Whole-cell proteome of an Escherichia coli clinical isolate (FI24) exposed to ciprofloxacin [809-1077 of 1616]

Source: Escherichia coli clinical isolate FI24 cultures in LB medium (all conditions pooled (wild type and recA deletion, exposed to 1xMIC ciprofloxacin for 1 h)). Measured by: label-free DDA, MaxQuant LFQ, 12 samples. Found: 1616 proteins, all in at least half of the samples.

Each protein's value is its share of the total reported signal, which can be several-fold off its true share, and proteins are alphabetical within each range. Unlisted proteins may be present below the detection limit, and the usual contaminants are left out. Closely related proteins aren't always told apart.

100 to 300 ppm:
- allR [ECFI24_00462]
- aroE [ECFI24_02931]
- artP [ECFI24_00789]
- avtA [ECFI24_03221]
- basR [ECFI24_03763]
- bcsB [ECFI24_03173]
- bolA [ECFI24_00393]
- chbB [ECFI24_01523]
- clpA [ECFI24_00807]
- cmoB [ECFI24_01654]
- cobB [ECFI24_01029]
- cptA [ECFI24_03588]
- cutC [ECFI24_01658]
- cysB [ECFI24_01158]
- damX [ECFI24_03035]
- dcp [ECFI24_01342]
- dnaA [ECFI24_03337]
- ECFI24_00502 (outer membrane protease VII (outer membrane protein 3b))
- emrA [ECFI24_02389]
- exuR [ECFI24_02758]
- fadD [ECFI24_01585]
- fadR [ECFI24_01075]
- FAZ83_00860 [ECFI24_02067]
- FAZ83_01495 [ECFI24_01931]
- FAZ83_01945 [ECFI24_01650]
- FAZ83_02465 [ECFI24_01551]
- FAZ83_02510 [ECFI24_01542]
- FAZ83_04020 [ECFI24_02700]
- FAZ83_04055 [ECFI24_02709]
- FAZ83_04550 [ECFI24_02799]
- FAZ83_04960 [ECFI24_02884]
- FAZ83_06790 [ECFI24_00128]
- FAZ83_07280 [ECFI24_00031]
- FAZ83_08950 [ECFI24_00318]
- FAZ83_09900 [ECFI24_00608]
- FAZ83_11195 [ECFI24_03018]
- FAZ83_11265 [ECFI24_03005]
- FAZ83_11605 [ECFI24_03167]
- FAZ83_11610 [ECFI24_03168]
- FAZ83_12205 [ECFI24_00867]
- FAZ83_13125 [ECFI24_04021]
- FAZ83_14600 [ECFI24_00915]
- FAZ83_14725 [ECFI24_00940]
- FAZ83_15150 [ECFI24_00790]
- FAZ83_15285 [ECFI24_00762]
- FAZ83_15950 [ECFI24_03867]
- FAZ83_16890 [ECFI24_00421]
- FAZ83_17810 [ECFI24_00656]
- FAZ83_19525 [ECFI24_00441]
- FAZ83_22180 [ECFI24_02355]
- FAZ83_25100 [ECFI24_03392]
- fdxH [ECFI24_01299]
- frsA [ECFI24_00239]
- ftsA [ECFI24_00092]
- ftsP [ECFI24_02687]
- fucU [ECFI24_02499]
- gpmB [ECFI24_04029]
- gpsA [ECFI24_03249]
- gutQ [ECFI24_02413]
- hemG [ECFI24_03485]
- hscB [ECFI24_02266]
- lepB [ECFI24_02307]
- lysC [ECFI24_03661]
- menC [ECFI24_02040]
- mlaF [ECFI24_02852]
- mltA [ECFI24_02509]
- mrcA [ECFI24_03043]
- mukE [ECFI24_00847]
- mukF [ECFI24_00846]
- murD [ECFI24_00086]
- nagA [ECFI24_00611]
- nagZ [ECFI24_01016]
- narP [ECFI24_01967]
- nfsA [ECFI24_00776]
- pyrI [ECFI24_03890]
- queE [ECFI24_02472]
- queF [ECFI24_02489]
- rapZ [ECFI24_02862]
- recD [ECFI24_02515]
- rfaY [ECFI24_03265]
- ribF [ECFI24_00023]
- rlmKL [ECFI24_00866]
- rlmM [ECFI24_02501]
- rlpA [ECFI24_00572]
- rluC [ECFI24_00994]
- robA [ECFI24_04030]
- rsmB [ECFI24_02938]
- rsmE [ECFI24_02624]
- rsmI [ECFI24_02798]
- rsxG [ECFI24_01413]
- ruvB [ECFI24_01643]
- sdhB [ECFI24_00646]
- tamA [ECFI24_03865]
- thrC [ECFI24_00004]
- trmL [ECFI24_03247]
- truB [ECFI24_02820]
- tsaC [ECFI24_02932]
- tsaE [ECFI24_03812]
- ttdB [ECFI24_02725]
- ugpQ [ECFI24_03091]
- wecC [ECFI24_03420]
- xseB [ECFI24_00380]
- yajL [ECFI24_00382]
- ybaK [ECFI24_00442]
- ybiB [ECFI24_00725]
- ychN [ECFI24_01107]
- yebG [ECFI24_01630]
- yecA [ECFI24_01691]
- yigL [ECFI24_03461]
- zur [ECFI24_03686]

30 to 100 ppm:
- alr [ECFI24_03691]
- argG [ECFI24_02828]
- aroD [ECFI24_01479]
- asmA [ECFI24_01834]
- baeR [ECFI24_01850]
- citE [ECFI24_00555]
- coaA [ECFI24_03608]
- codA [ECFI24_00302]
- cspD [ECFI24_00805]
- cydC [ECFI24_00812]
- dapF [ECFI24_03445]
- ECFI24_01744 (glyoxalase III, Hsp31 molecular chaperone)
- ECFI24_03123 (Nickel-responsive regulator)
- exbD [ECFI24_02676]
- FAZ83_00600 [ECFI24_02116]
- FAZ83_00755 [ECFI24_02087]
- FAZ83_01420 [ECFI24_01947]
- FAZ83_01625 [ECFI24_01904]
- FAZ83_01675 [ECFI24_01894]
- FAZ83_01905 [ECFI24_01659]
- FAZ83_02270 [ECFI24_01583]
- FAZ83_02525 [ECFI24_01539]
- FAZ83_02970 [ECFI24_01451]
- FAZ83_02985 [ECFI24_01447]
- FAZ83_03225 [ECFI24_01400]
- FAZ83_03810 [ECFI24_02661]
- FAZ83_04275 [ECFI24_02751]
- FAZ83_04365 [ECFI24_02768]
- FAZ83_04600 [ECFI24_02809]
- FAZ83_05025 [ECFI24_02897]
- FAZ83_05240 [ECFI24_02488]
- FAZ83_05300 [ECFI24_03386]
- FAZ83_06185 [ECFI24_02636]
- FAZ83_08305 [ECFI24_02319]
- FAZ83_08740 [ECFI24_00281]
- FAZ83_09315 [ECFI24_03689]
- FAZ83_09320 [ECFI24_03690]
- FAZ83_10140 [ECFI24_00550]
- FAZ83_10845 [ECFI24_03082]
- FAZ83_10970 [ECFI24_03061]
- FAZ83_11055 [ECFI24_03046]
- FAZ83_11375 [ECFI24_03128]
- FAZ83_11380 [ECFI24_03129]
- FAZ83_12175 [ECFI24_00873]
- FAZ83_12380 [ECFI24_00838]
- FAZ83_12485 [ECFI24_00818]
- FAZ83_12655 [ECFI24_03927]
- FAZ83_12815 [ECFI24_03959]
- FAZ83_12985 [ECFI24_03988]
- FAZ83_13085 [ECFI24_04013]
- FAZ83_15415 [ECFI24_00742]
- FAZ83_16735 [ECFI24_00389]
- FAZ83_16930 [ECFI24_00429]
- FAZ83_16965 [ECFI24_00437]
- FAZ83_17885 [ECFI24_01265]
- FAZ83_18365 [ECFI24_01698]
- FAZ83_19295 [ECFI24_03271]
- FAZ83_20090 [ECFI24_01170]
- FAZ83_20265 [ECFI24_01202]
- FAZ83_20950 [ECFI24_01137]
- FAZ83_21125 [ECFI24_00697]
- FAZ83_22795 [ECFI24_01037]
- FAZ83_23115 [ECFI24_02929]
- FAZ83_23450 [ECFI24_01283]
- fbaB [ECFI24_01864]
- fldB [ECFI24_02576]
- fucO [ECFI24_02494]
- gadC [ECFI24_01309]
- galK [ECFI24_00680]
- garL [ECFI24_02783]
- glgA [ECFI24_03074]
- glpA [ECFI24_02018]
- gltA [ECFI24_00641]
- gntK [ECFI24_03081]
- grxB [ECFI24_00972]
- hemN [ECFI24_03505]
- hflD [ECFI24_01041]
- hisB [ECFI24_01796]
- hisG [ECFI24_01793]
- holC [ECFI24_03904]
- hxpA [ECFI24_02070]
- hyaB [ECFI24_00891]
- hypE [ECFI24_02432]
- iclR [ECFI24_03655]
- ilvE [ECFI24_03406]
- iscU [ECFI24_02268]
- ispA [ECFI24_00379]
- lamB [ECFI24_03676]
- lptE [ECFI24_00580]
- lpxC [ECFI24_00095]
- lrhA [ECFI24_02066]
- mdaB [ECFI24_02695]
- miaA [ECFI24_03815]
- minC [ECFI24_01063]
- mlaA [ECFI24_02119]
- mlaD [ECFI24_02850]
- moaE [ECFI24_00710]
- modE [ECFI24_00684]
- mscS [ECFI24_02605]
- murG [ECFI24_00088]
- murI [ECFI24_03602]
- murQ [ECFI24_02185]
- nagK [ECFI24_01028]
- nfeF [ECFI24_02733]
- nudJ [ECFI24_01043]
- parE [ECFI24_02696]
- pcnB [ECFI24_00142]
- pfkB [ECFI24_01510]
- pgeF [ECFI24_02332]
- pntB [ECFI24_01382]
- potA [ECFI24_01035]
- poxB [ECFI24_00796]
- ppx [ECFI24_02240]
- pqiB [ECFI24_00869]
- prfA [ECFI24_01096]
- pssA [ECFI24_02324]
- pstS [ECFI24_03364]
- ptsP [ECFI24_02525]
- purD [ECFI24_03641]
- purN [ECFI24_02238]
- pyrD [ECFI24_00863]
- queC [ECFI24_00403]
- rbsD [ECFI24_03385]
- recN [ECFI24_02353]
- rep [ECFI24_03411]
- rffA [ECFI24_03424]
- ribD [ECFI24_00372]
- rimI [ECFI24_04002]
- rlmH [ECFI24_00575]
- rluF [ECFI24_03659]
- rnpA [ECFI24_03340]
- rplW [ECFI24_02969]
- rseB [ECFI24_02310]
- rsmF [ECFI24_01615]
- ruvA [ECFI24_01644]
- ruvX [ECFI24_02627]
- slmA [ECFI24_03282]
- solA [ECFI24_00966]
- speF [ECFI24_00624]
- speG [ECFI24_01363]
- sppA [ECFI24_01550]
- srlB [ECFI24_02409]
- tdcA [ECFI24_02779]
- tesB [ECFI24_00411]
- tolQ [ECFI24_00660]
- tolR [ECFI24_00661]
- treB [ECFI24_03885]
- truA [ECFI24_02094]
- tsaB [ECFI24_01587]
- ttdA [ECFI24_02724]
- ubiD [ECFI24_03477]
- ubiI [ECFI24_02586]
- uvrB [ECFI24_00703]
- uvrD [ECFI24_03449]
- ybgC [ECFI24_00659]
- yegD [ECFI24_01839]
- yieH [ECFI24_03351]
- yqfB [ECFI24_02581]
- znuA [ECFI24_01640]